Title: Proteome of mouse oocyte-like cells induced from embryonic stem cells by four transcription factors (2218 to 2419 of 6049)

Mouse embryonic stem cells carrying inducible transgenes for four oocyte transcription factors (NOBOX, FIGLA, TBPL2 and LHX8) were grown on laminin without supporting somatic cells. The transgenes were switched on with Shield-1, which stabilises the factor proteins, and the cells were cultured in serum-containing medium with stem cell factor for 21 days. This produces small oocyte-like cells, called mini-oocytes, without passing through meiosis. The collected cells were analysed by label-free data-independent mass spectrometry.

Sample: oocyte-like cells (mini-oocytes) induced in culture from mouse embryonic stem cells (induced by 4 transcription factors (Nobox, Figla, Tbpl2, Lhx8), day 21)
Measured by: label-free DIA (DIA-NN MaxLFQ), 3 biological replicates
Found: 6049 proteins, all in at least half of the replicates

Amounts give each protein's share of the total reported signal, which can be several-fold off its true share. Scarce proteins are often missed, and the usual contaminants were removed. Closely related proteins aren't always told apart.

Disks large-associated protein 4 (Dlgap4): 37 ppm; Lanosterol synthase (Lss): 37 ppm; Ubiquitin-like protein 4A (Ubl4a): 37 ppm; RNA polymerase-associated protein RTF1 homolog (Rtf1): 37 ppm; Ferrochelatase, mitochondrial (Fech): 37 ppm; Molybdopterin synthase catalytic subunit (Mocs2): 37 ppm; UMP-CMP kinase 2, mitochondrial (Cmpk2): 37 ppm; Forkhead box protein O3 (Foxo3): 37 ppm; Nuclear receptor coactivator 5 (Ncoa5): 37 ppm; Pre-mRNA-splicing factor SYF1 (Xab2): 37 ppm; Nicotinamide phosphoribosyltransferase (Nampt): 37 ppm; SNW domain-containing protein 1 (Snw1): 37 ppm; ARF GTPase-activating protein GIT1 (Git1): 37 ppm; Stonin-2 (Ston2): 37 ppm; Lon protease homolog 2, peroxisomal (Lonp2): 36 ppm; E3 ubiquitin-protein ligase HACE1 (Hace1): 36 ppm; TGF-beta receptor type-1 (Tgfbr1): 36 ppm; Long-chain fatty acid transport protein 2 (Slc27a2): 36 ppm; Small ribosomal subunit protein uS3m (Mrps24): 36 ppm; 1-acyl-sn-glycerol-3-phosphate acyltransferase alpha (Agpat1): 36 ppm; (E3-independent) E2 ubiquitin-conjugating enzyme UBE2O (Ube2o): 36 ppm; Sterol O-acyltransferase 1 (Soat1): 36 ppm; NADH dehydrogenase [ubiquinone] 1 beta subcomplex subunit 10 (Ndufb10): 36 ppm; Large ribosomal subunit protein mL41 (Mrpl41): 36 ppm; TRAF-type zinc finger domain-containing protein 1 (Trafd1): 36 ppm; Protein TANC1 (Tanc1): 36 ppm; Centrosomal protein of 72 kDa (Cep72): 36 ppm; AarF domain-containing protein kinase 1 (Adck1): 36 ppm; Protein transport protein Sec61 subunit alpha isoform 1 (Sec61a1): 36 ppm.
BCLAF1 and THRAP3 family member 3 (Bclaf3): 36 ppm; Dehydrogenase/reductase SDR family member 1 (Dhrs1): 36 ppm; mRNA-decapping enzyme 1A (Dcp1a): 36 ppm; Zinc finger protein 687 (Znf687): 36 ppm; Ankyrin repeat domain-containing protein 13A (Ankrd13a): 36 ppm; Exosome complex component RRP4 (Exosc2): 36 ppm; Glucose 1,6-bisphosphate synthase (Pgm2l1): 36 ppm; Phosphoglycerate mutase 1 (Pgam1): 36 ppm; Protein PRRC2A (Prrc2a): 36 ppm; Peptidyl-prolyl cis-trans isomerase E (Ppie): 36 ppm; Serine/threonine-protein kinase WNK1 (Wnk1): 36 ppm; Protein mago nashi homolog 2 (Magohb): 36 ppm; Sphingosine-1-phosphate lyase 1 (Sgpl1): 36 ppm; Partitioning defective 3 homolog (Pard3): 36 ppm; Sorting nexin-9 (Snx9): 36 ppm; glutaminase (Gls): 36 ppm; WD repeat-containing protein 48 (Wdr48): 36 ppm; Vacuolar ATPase assembly protein VMA12 (Vma12): 36 ppm; Mitogen-activated protein kinase kinase kinase 20 (Map3k20): 36 ppm; Transcriptional repressor p66-beta (Gatad2b): 36 ppm; Negative elongation factor D (Nelfcd): 35 ppm; UBX domain-containing protein 1 (Ubxn1): 35 ppm; Asparaginyl-tRNA synthetase (Nars2): 35 ppm; Inactive C-alpha-formylglycine-generating enzyme 2 (Sumf2): 35 ppm; Prickle-like protein 2 (Prickle2): 35 ppm; SRSF protein kinase 2 (Srpk2): 35 ppm; Regulation of nuclear pre-mRNA domain-containing protein 1A (Rprd1a): 35 ppm; Aldehyde dehydrogenase family 3 member A2 (Aldh3a2): 35 ppm; Ribosomal RNA processing protein 1 homolog A (Rrp1): 35 ppm.
Bleomycin hydrolase (Blmh): 35 ppm; tRNA (guanine(26)-N(2))-dimethyltransferase (Trmt1): 35 ppm; NADH dehydrogenase [ubiquinone] iron-sulfur protein 4, mitochondrial (Ndufs4): 35 ppm; HAUS augmin-like complex, subunit 6 (Haus6): 35 ppm; Proteasome subunit beta type-6 (Psmb6): 35 ppm; Octanoyl-[acyl-carrier-protein]:protein N-octanoyltransferase LIPT2, mitochondrial (Lipt2): 35 ppm; Pyridoxal phosphate homeostasis protein (Plpbp): 35 ppm; Spliceosome-associated protein CWC27 homolog (Cwc27): 35 ppm; Large ribosomal subunit protein mL46 (Mrpl46): 35 ppm; Translocation protein SEC63 homolog (Sec63): 35 ppm; WASH complex subunit 1 (Washc1): 35 ppm; Golgi phosphoprotein 3-like (Golph3l): 35 ppm; Mediator of RNA polymerase II transcription subunit 4 (Med4): 35 ppm; Transcription elongation regulator 1 (Tcerg1): 35 ppm; COMM domain-containing protein 7 (Commd7): 35 ppm; Phosphatidylinositol 5-phosphate 4-kinase type-2 alpha (Pip4k2a): 35 ppm; 1-phosphatidylinositol 3-phosphate 5-kinase (Pikfyve): 35 ppm; Ectopic P granules protein 5 homolog (Epg5): 34 ppm; Conserved oligomeric Golgi complex subunit 5 (Cog5): 34 ppm; Pogo transposable element with ZNF domain (Pogz): 34 ppm; Ribonucleoside-diphosphate reductase large subunit (Rrm1): 34 ppm; HAUS augmin-like complex subunit 2 (Haus2): 34 ppm; Hydroxylysine kinase (Hykk): 34 ppm; Alpha-N-acetylgalactosaminidase (Naga): 34 ppm; 1-phosphatidylinositol 4,5-bisphosphate phosphodiesterase beta-3 (Plcb3): 34 ppm; Mitochondrial coenzyme A diphosphatase NUDT8 (Nudt8): 34 ppm; Transcription elongation factor, mitochondrial (Tefm): 34 ppm; Alpha-(1,6)-fucosyltransferase (Fut8): 34 ppm; PAN2-PAN3 deadenylation complex catalytic subunit Pan2 (Pan2): 34 ppm.
WD repeat-containing protein 44 (Wdr44): 34 ppm; Beta-1,4 N-acetylgalactosaminyltransferase 2 (B4galnt2): 34 ppm; Serine/threonine-protein kinase TAO2 (Taok2): 34 ppm; UBX domain-containing protein 7 (Ubxn7): 34 ppm; Nucleolysin TIAR (Tial1): 34 ppm; Zinc finger, FYVE domain containing 21 (Zfyve21): 34 ppm; Pre-mRNA-processing factor 40 homolog A (Prpf40a): 34 ppm; Coactosin-like protein (Cotl1): 34 ppm; Trafficking protein particle complex subunit 4 (Trappc4): 34 ppm; Dolichol-phosphate mannosyltransferase subunit 3 (Dpm3): 34 ppm; 5730455P16Rik: 34 ppm; Large ribosomal subunit protein uL16m (Mrpl16): 34 ppm; Serine/threonine-protein kinase WNK3 (Wnk3): 34 ppm; Acyl-coenzyme A thioesterase THEM4 (Them4): 34 ppm; U1 small nuclear ribonucleoprotein A (Snrpa): 34 ppm; Ubiquitin-protein ligase E3C (Ube3c): 34 ppm; Integrator complex subunit 3 (Ints3): 34 ppm; RNA helicase aquarius (Aqr): 34 ppm; Small kinetochore-associated protein (Knstrn): 34 ppm; Centrin-3 (Cetn3): 34 ppm; Peptidyl-prolyl cis-trans isomerase H (Ppih): 34 ppm; Atypical kinase COQ8A, mitochondrial (Coq8a): 34 ppm; Protein zwilch homolog (Zwilch): 34 ppm; Prolyl 3-hydroxylase 1 (P3h1): 33 ppm; Leucine-rich repeat-containing protein 57 (Lrrc57): 33 ppm; Nuclear pore complex protein Nup160 (Nup160): 33 ppm; Mannose-P-dolichol utilization defect 1 protein (Mpdu1): 33 ppm; Syntaxin-8 (Stx8): 33 ppm; Nucleolar protein 16 (Nop16): 33 ppm.
Mitochondrial fission factor (Mff): 33 ppm; Signal recognition particle receptor subunit beta (Srprb): 33 ppm; Cytosolic endo-beta-N-acetylglucosaminidase (Engase): 33 ppm; Actin nucleation-promoting factor WASL (Wasl): 33 ppm; Short/branched chain specific acyl-CoA dehydrogenase, mitochondrial (Acadsb): 33 ppm; E3 ubiquitin-protein ligase UBR5 (Ubr5): 33 ppm; Protein O-linked-mannose beta-1,4-N-acetylglucosaminyltransferase 2 (Pomgnt2): 33 ppm; VPS35 endosomal protein-sorting factor-like (Vps35l): 33 ppm; Heat shock 70 kDa protein 13 (Hspa13): 33 ppm; HEAT repeat-containing protein 6 (Heatr6): 33 ppm; Exosome RNA helicase MTR4 (Mtrex): 33 ppm; Cell division cycle and apoptosis regulator protein 1 (Ccar1): 33 ppm; Pinin (Pnn): 33 ppm; Sorting nexin-2 (Snx2): 33 ppm; Protein MON2 homolog (Mon2): 33 ppm; Phosphoinositide 3-kinase regulatory subunit 4 (Pik3r4): 33 ppm; Dynein regulatory complex subunit 4 (Gas8): 33 ppm; Steryl-sulfatase (Sts): 32 ppm; Cytoplasmic polyadenylation element binding protein 3 (Cpeb3): 32 ppm; Rapamycin-insensitive companion of mTOR (Rictor): 32 ppm; DNA ligase 3 (Lig3): 32 ppm; Histidine--tRNA ligase, mitochondrial (Hars2): 32 ppm; Histone H2A.Z (H2az1/H2az2): 32 ppm; N-alpha-acetyltransferase 25, NatB auxiliary subunit (Naa25): 32 ppm; E3 ubiquitin-protein ligase RNF216 (Rnf216): 32 ppm; U4/U6 small nuclear ribonucleoprotein Prp4 (Prpf4): 32 ppm; Conserved oligomeric Golgi complex subunit 3 (Cog3): 32 ppm; Integrator complex subunit 4 (Ints4): 32 ppm; Sp140 nuclear body protein like 2 (Sp140l2): 32 ppm.
Alpha-1,2-mannosyltransferase ALG9 (Alg9): 32 ppm; Probable ATP-dependent RNA helicase DDX23 (Ddx23): 32 ppm; Heat shock 70 kDa protein 1-like (Hspa1l): 32 ppm; DNA-directed RNA polymerase II subunit RPB1 (Polr2a): 32 ppm; Bifunctional epoxide hydrolase 2 (Ephx2): 32 ppm; Myotubularin-related protein 5 (Sbf1): 32 ppm; Leucine-rich repeat-containing protein 40 (Lrrc40): 32 ppm; Protein zyg-11 homolog B (Zyg11b): 32 ppm; Cleavage and polyadenylation specificity factor subunit 1 (Cpsf1): 32 ppm; Cdc42 effector protein 4 (Cdc42ep4): 32 ppm; Serine/threonine-protein kinase PRP4 homolog (Prp4k): 32 ppm; Acetyl-CoA carboxylase 1 (Acaca): 32 ppm; Galactose-1-phosphate uridylyltransferase (Galt): 32 ppm; Laminin subunit alpha-2 (Lama2): 32 ppm; Non-lysosomal glucosylceramidase (Gba2): 32 ppm; Galectin-1 (Lgals1): 32 ppm; NACHT, LRR and PYD domains-containing protein 4E (Nlrp4e): 32 ppm; Phospholipid-transporting ATPase (Atp9a): 32 ppm; Transmembrane emp24 domain-containing protein 9 (Tmed9): 32 ppm; Kinesin-like protein KIF3A (Kif3a): 32 ppm; Ubiquitin carboxyl-terminal hydrolase 16 (Usp16): 32 ppm; Asparagine synthetase [glutamine-hydrolyzing] (Asns): 31 ppm; Tissue alpha-L-fucosidase (Fuca1): 31 ppm; ATP-dependent RNA helicase DHX30 (Dhx30): 31 ppm; Phosphatidylinositol 3-kinase catalytic subunit type 3 (Pik3c3): 31 ppm; Aspartate aminotransferase, mitochondrial (Got2): 31 ppm; GTP-binding protein 4 (Gtpbp4): 31 ppm; Zinc transporter ZIP6 (Slc39a6): 31 ppm; Aminoacylase-1 (Acy1): 31 ppm.
Tyrosine-protein kinase CSK (Csk): 31 ppm; Elongator complex protein 4 (Elp4): 31 ppm; Calcium-binding protein 39-like (Cab39l): 31 ppm; Importin-9 (Ipo9): 31 ppm; Transducin-like enhancer protein 1 (Tle1): 31 ppm; C2 domain-containing protein 5 (C2cd5): 31 ppm; Zinc finger CCCH domain-containing protein 15 (Zc3h15): 31 ppm; Glycerophosphocholine phosphodiesterase GPCPD1 (Gpcpd1): 31 ppm; Polymerase delta-interacting protein 3 (Poldip3): 31 ppm; Very low-density lipoprotein receptor (Vldlr): 31 ppm; Conserved oligomeric Golgi complex subunit 4 (Cog4): 31 ppm; GRIP and coiled-coil domain-containing protein 1 (Gcc1): 31 ppm; Tripartite motif-containing protein 3 (Trim3): 31 ppm; AP-1 complex subunit mu-2 (Ap1m2): 31 ppm; Huntingtin (Htt): 31 ppm; Unconventional myosin-IXb (Myo9b): 31 ppm; Malectin (Mlec): 31 ppm; Inactive hydroxysteroid dehydrogenase-like protein 1 (Hsdl1): 31 ppm; Mitotic checkpoint serine/threonine-protein kinase BUB1 (Bub1): 31 ppm; HAUS augmin-like complex subunit 3 (Haus3): 31 ppm; Dynactin subunit 4 (Dctn4): 31 ppm; EH domain-containing protein 3 (Ehd3): 31 ppm; Phosphoserine aminotransferase (Psat1): 31 ppm; Omega-amidase NIT2 (Nit2): 31 ppm; Rap guanine nucleotide exchange factor (GEF) 6 (Rapgef6): 31 ppm; GTPase-activating Rap/Ran-GAP domain-like protein 3 (Garnl3): 30 ppm; Exosome complex component RRP45 (Exosc9): 30 ppm; Endophilin-B1 (Sh3glb1): 30 ppm.